## Hex110 – Hexamerin 110, Apis mellifera

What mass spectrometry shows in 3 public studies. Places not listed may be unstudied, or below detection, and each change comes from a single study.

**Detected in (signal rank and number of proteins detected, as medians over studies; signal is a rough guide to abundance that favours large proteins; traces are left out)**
- venom — #87 of 450 (1 study)
- whole body — #340 of 1700 (1 study)
- sperm — #590 of 3400 (1 study)